## Proteome of Streptomyces albus J1074 expressing the fuelimycin polycyclopropane pathway

Streptomyces albus J1074 is a fast-growing host commonly used for expressing foreign natural-product gene clusters. Here it carries the pfl genes from Streptomyces albireticuli, which encode an iterative polyketide synthase, a radical SAM cyclopropanase, a ketoreductase and a thioesterase. Together these make polycyclopropanated fatty acids. The strain was grown in R5 medium to compare this host with Streptomyces coelicolor.

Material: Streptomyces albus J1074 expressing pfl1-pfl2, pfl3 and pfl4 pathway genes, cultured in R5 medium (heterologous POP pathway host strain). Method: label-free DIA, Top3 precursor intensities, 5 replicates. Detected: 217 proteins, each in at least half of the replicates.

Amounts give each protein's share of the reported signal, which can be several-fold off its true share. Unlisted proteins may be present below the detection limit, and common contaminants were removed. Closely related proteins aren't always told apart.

rank	gene name	description	abundance (%)
1	Pop1	Uncharacterized protein	14
2	groL	60 kDa chaperonin	6.3
3	SSHG_04225	Peptide transport system secreted peptide-binding protein	5.5
4	Pop4	Acyl-CoA thioesterase II	5.2
5	rpsB	30S ribosomal protein S2	2.2
6	SSHG_03360	Phosphate-specific transport system accessory protein PhoU	2.1
7	rplL	50S ribosomal protein L7/L12	1.9
8	pnp	Polyribonucleotide nucleotidyltransferase	1.7
9	rplB	50S ribosomal protein L2	1.6
10	SSHG_02609	Sulfurtransferase	1.5
11	rpoC	DNA-directed RNA polymerase subunit beta'	1.4
12	tuf	Elongation factor Tu	1.4
13	SSHG_01751	Siderophore biosynthetic enzyme	1.3
14	SSHG_02689	Phosphate-binding protein PstS	1.3
15	SSHG_01023	Glyceraldehyde-3-phosphate dehydrogenase	1.3
16	rplN	50S ribosomal protein L14	1.2
17	SSHG_01972	N-acetylneuraminic acid synthase	1.2
18	SSHG_01237	Dihydrolipoyl dehydrogenase	1.2
19	clpB	Chaperone protein ClpB	1.2
20	aspS	Aspartate--tRNA ligase	1.2
21	rplI	50S ribosomal protein L9	1.2
22	SSHG_01707	Citrate synthase	1.1
23	rpsJ	30S ribosomal protein S10	1.1
24	rpsM	30S ribosomal protein S13	0.95
25	SSHG_04429	Uncharacterized protein	0.93
26	SSHG_05886	Fructose-specific permease	0.86
27	rpsE	30S ribosomal protein S5	0.85
28	gatB	Aspartyl/glutamyl-tRNA(Asn/Gln) amidotransferase subunit B	0.78
29	SSHG_01413	Pyruvate dehydrogenase E1 component	0.76
30	trpC	Indole-3-glycerol phosphate synthase	0.72
31	SSHG_04807	Histidine kinase	0.69
32	rpsD	30S ribosomal protein S4	0.68
33	SSHG_04128	4-hydroxyphenylpyruvate dioxygenase	0.68
34	rpoB	DNA-directed RNA polymerase subunit beta	0.67
35	SSHG_02257	2-oxoglutarate ferredoxin oxidoreductase	0.67
36	SSHG_03936	Cyclopropane-fatty-acyl-phospholipid synthase	0.67
37	tsf	Elongation factor Ts	0.64
38	SSHG_04518	Pyruvate kinase	0.64
39	SSHG_00491	Mannose-1-phosphate guanyltransferase	0.61
40	dnaK	Chaperone protein DnaK	0.61
41	rpsL	30S ribosomal protein S12	0.58
42	pheT	Phenylalanine--tRNA ligase beta subunit	0.56
43	infB	Translation initiation factor IF-2	0.54
44	SSHG_01255	Glutamine synthetase	0.54
45	tig	Trigger factor	0.53
46	SSHG_01238	Dihydrolipoamide acetyltransferase component of pyruvate dehydrogenase complex	0.53
47	mdh	Malate dehydrogenase	0.51
48	SSHG_01503	Uncharacterized protein	0.5
49	guaB	Inosine-5'-monophosphate dehydrogenase	0.5
50	SSHG_01916	Acyl-CoA carboxylase	0.5
51	SSHG_01208	Ubiquinol-cytochrome c reductase iron-sulfur 'Rieske' subunit	0.5
52	SSHG_01629	Serine protease	0.47
53	fusA	Elongation factor G	0.46
54	atpA	ATP synthase subunit alpha	0.44
55	SSHG_01060	30S ribosomal protein S1	0.44
56	pafA	Pup--protein ligase	0.42
57	SSHG_04400	Alpha-ketoglutarate decarboxylase	0.41
58	SSHG_03951	Uncharacterized protein	0.41
59	SSHG_02841	Secreted protein	0.4
60	SSHG_01074	Pyruvate kinase	0.39
61	SSHG_02781	Periplasmic binding protein	0.39
62	SSHG_05300	Fructokinase	0.37
63	SSHG_01174	Phospho-2-dehydro-3-deoxyheptonate aldolase	0.37
64	SSHG_03935	Oxidoreductase	0.37
65	SSHG_04300	Molybdopterin biosynthesis-like protein MoeZ	0.36
66	SSHG_05302	Glycosyl hydrolase family 32	0.36
67	SSHG_05281	Acyl-CoA synthetase	0.36
68	rplM	50S ribosomal protein L13	0.34
69	rpsH	30S ribosomal protein S8	0.32
70	SSHG_04551	Uncharacterized protein	0.31
71	SSHG_05213	Ferredoxin-nitrite reductase	0.3
72	hisS	Histidine--tRNA ligase	0.3
73	SSHG_04228	Peptide ABC transporter ATP-binding protein	0.3
74	SSHG_05168	Uncharacterized protein	0.29
75	SSHG_01714	Agmatinase	0.29
76	SSHG_02001	Succinate dehydrogenase iron-sulfur subunit	0.29
77	SSHG_02834	Twin-arginine translocation pathway signal	0.27
78	ureC	Urease subunit alpha	0.27
79	SSHG_03176	Aspartokinase	0.27
80	SSHG_03406	tRNA synthetase	0.27
81	rplE	50S ribosomal protein L5	0.27
82	sucC	Succinate--CoA ligase	0.26
83	ppc	Phosphoenolpyruvate carboxylase	0.26
84	SSHG_00698	Isocitrate dehydrogenase	0.25
85	SSHG_04843	Glutamate binding protein	0.24
86	SSHG_00758	Peptidyl-prolyl cis-trans isomerase	0.24
87	SSHG_01198	Transcriptional regulator	0.23
88	SSHG_05442	Inositol monophosphatase	0.23
89	SSHG_01592	Uncharacterized protein	0.23
90	SSHG_04919	Two-component system response regulator	0.22
91	SSHG_01217	Kinase	0.21
92	SSHG_03402	Uncharacterized protein	0.21
93	arc	AAA ATPase forming ring-shaped complexes	0.21
94	rpmD	50S ribosomal protein L30	0.2
95	murG	UDP-N-acetylglucosamine--N-acetylmuramyl-(pentapeptide) pyrophosphoryl-undecaprenol N-acetylglucosamine transferase	0.2
96	SSHG_00964	Transcriptional regulator	0.2
97	SSHG_03362	Two-component system response regulator	0.2
98	uvrA	UvrABC system protein A	0.2
99	SSHG_05145	ABC transporter solute-binding protein	0.2
100	clpP	ATP-dependent Clp protease proteolytic subunit	0.19
101	rplF	50S ribosomal protein L6	0.19
102	infC	Translation initiation factor IF-3	0.19
103	metG	Methionine--tRNA ligase	0.19
104	Pop2	Radical SAM protein	0.19
105	ilvD	Dihydroxy-acid dehydratase	0.18
106	SSHG_03628	Threonine dehydratase	0.17
107	SSHG_04749	4-aminobutyrate aminotransferase	0.17
108	SSHG_02000	Succinate dehydrogenase flavoprotein subunit	0.17
109	rplJ	50S ribosomal protein L10	0.17
110	SSHG_02881	Uncharacterized protein	0.17
111	SSHG_04926	Uncharacterized protein	0.17
112	SSHG_05247	Dihydrolipoyl dehydrogenase	0.16
113	pheS	Phenylalanine--tRNA ligase alpha subunit	0.15
114	SSHG_01698	Methylmalonic semialdehyde dehydrogenase	0.15
115	SSHG_02057	Uncharacterized protein	0.15
116	rnj	Ribonuclease J	0.14
117	SSHG_02128	Inositol-5-monophosphate dehydrogenase	0.14
118	Pop3	Beta-ketoacyl-ACP reductase	0.14
119	SSHG_02228	Aminotransferase	0.14
120	alaS	Alanine--tRNA ligase	0.13
121	valS	Valine--tRNA ligase	0.13
122	leuS	Leucine--tRNA ligase	0.13
123	rpmC	50S ribosomal protein L29	0.13
124	SSHG_04901	Protease	0.13
125	metK	S-adenosylmethionine synthase	0.13
126	prcB	Proteasome subunit beta	0.12
127	SSHG_04134	Secreted protease	0.12
128	SSHG_00552	Integral membrane transporter	0.11
129	glyQS	Glycine--tRNA ligase	0.11
130	SSHG_00766	Proteasome component	0.11
131	SSHG_01003	Iron-regulated ABC-type transporter	0.11
132	SSHG_02455	Uncharacterized protein	0.11
133	SSHG_03413	Carboxylase	0.11
134	SSHG_01549	Tricorn protease homolog	0.11
135	atpH	ATP synthase subunit delta	0.1
136	SSHG_01602	Rod shape-determining protein	0.1
137	SSHG_04777	Riboflavin biosynthesis protein	0.1
138	ahpD	Alkyl hydroperoxide reductase AhpD	0.098
139	SSHG_01209	Cytochrome C heme-binding subunit	0.096
140	SSHG_03399	Major facilitator superfamily transporter MFS_1	0.094
141	aroC	Chorismate synthase	0.089
142	SSHG_01085	Glutamate synthase(NADPH) large subunit	0.088
143	SSHG_03654	Citrate synthase 2	0.085
144	SSHG_05159	3-ketoacyl-CoA thiolase/acetyl-CoA acetyltransferase	0.085
145	SSHG_00961	Uncharacterized protein	0.085
146	eno	Enolase	0.083
147	SSHG_01004	Iron-regulated ABC-type transporter	0.079
148	SSHG_01036	Export associated protein	0.079
149	SSHG_04049	NAD-glutamate dehydrogenase	0.079
150	purM	Phosphoribosylformylglycinamidine cyclo-ligase	0.079
151	SSHG_02295	NADH-quinone oxidoreductase subunit F	0.078
152	secA	Protein translocase subunit SecA	0.078
153	purC	Phosphoribosylaminoimidazole-succinocarboxamide synthase	0.077
154	ahcY	Adenosylhomocysteinase	0.077
155	tmk	Thymidylate kinase	0.075
156	SSHG_02726	Predicted protein	0.075
157	proS	Proline--tRNA ligase	0.075
158	SSHG_02758	Uncharacterized protein	0.075
159	proA	Gamma-glutamyl phosphate reductase	0.073
160	SSHG_01214	Cytochrome c oxidase subunit 1	0.073
161	SSHG_05144	Aconitate hydratase	0.073
162	SSHG_02889	3-methyl-2-oxobutanoate dehydrogenase subunit E1-beta	0.072
163	SSHG_05280	Acetyl-coenzyme A synthetase	0.071
164	SSHG_00656	Lipoprotein	0.066
165	mqnC	Cyclic dehypoxanthine futalosine synthase	0.063
166	adk	Adenylate kinase	0.063
167	SSHG_02964	Uncharacterized protein	0.062
168	alc	Probable allantoicase	0.062
169	sigA	RNA polymerase sigma factor SigA	0.061
170	SSHG_02963	Uncharacterized protein	0.06
171	mfd	Transcription-repair-coupling factor	0.06
172	polA	DNA polymerase I	0.052
173	nuoD	NADH-quinone oxidoreductase subunit D	0.052
174	SSHG_01307	Glutamine synthetase	0.052
175	sepF	Cell division protein SepF	0.052
176	SSHG_02453	ATP-dependent Clp protease	0.051
177	upp	Uracil phosphoribosyltransferase	0.05
178	SSHG_00782	Uncharacterized protein	0.05
179	dnaJ	Chaperone protein DnaJ	0.049
180	ilvC	Ketol-acid reductoisomerase (NADP(+))	0.048
181	lepA	Elongation factor 4	0.046
182	SSHG_01809	Magnesium or manganese-dependent protein phosphatase	0.046
183	ftsY	Signal recognition particle receptor FtsY	0.044
184	ftsH	ATP-dependent zinc metalloprotease FtsH	0.043
185	SSHG_00286	Succinate dehydrogenase flavoprotein subunit	0.043
186	SSHG_04750	ATP/GTP binding protein	0.042
187	SSHG_05166	Lipoprotein	0.042
188	ffh	Signal recognition particle protein	0.039
189	SSHG_01014	Transketolase	0.038
190	disA	DNA integrity scanning protein DisA	0.037
191	SSHG_03181	Peptide hydrolase	0.037
192	rplC	50S ribosomal protein L3	0.032
193	SSHG_01273	Methylmalonyl-CoA mutase subunit mutB	0.029
194	SSHG_00935	Transmembrane transporter	0.029
195	SSHG_03102	Uncharacterized protein	0.029
196	SSHG_05148	ROK-family transcriptional regulator	0.028
197	zwf	Glucose-6-phosphate 1-dehydrogenase	0.025
198	SSHG_05147	Transmembrane protein	0.023
199	SSHG_00613	Uncharacterized protein	0.02
200	SSHG_02950	Thioredoxin reductase	0.019
201	SSHG_01001	ABC transporter ATP-binding subunit	0.016
202	SSHG_01259	Hydrolase	0.016
203	SSHG_04386	Malate oxidoreductase	0.014
204	lysA	Diaminopimelate decarboxylase	0.014
205	atpD	ATP synthase subunit beta	0.012
206	SSHG_01672	ABC transporter ATP-binding protein	0.011
207	SSHG_04900	Zinc protease	0.011
208	ligA	DNA ligase	0.01
209	SSHG_01748	L-2,4-diaminobutyrate decarboxylase	0.01
210	SSHG_04330	Catalase	0.0099
211	SSHG_02877	Branched-chain alpha-keto acid dehydrogenase E1-alpha subunit	0.0099
212	SSHG_04230	Peptide transport system secreted peptide-binding protein	0.0097
213	SSHG_04361	RNA polymerase sigma factor	0.0096
214	SSHG_03981	Fatty acid acyl-CoA dehydrogenase	0.0095
215	SSHG_04062	PknB-group protein kinase	0.0084
216	SSHG_04887	DNA topoisomerase (ATP-hydrolyzing)	0.0066
217	SSHG_04899	DNA topoisomerase (ATP-hydrolyzing)	0.0054

The heterologous iterative polyketide synthase (Pop1) dominates the list, and the thioesterase (Pop4) is also among the top proteins. The host's own cyclopropane-fatty-acyl-phospholipid synthase, an unrelated enzyme that cyclopropanates membrane lipids, is also fairly abundant. Only a small set of mostly high-abundance proteins was quantified, so less abundant proteins are under-represented.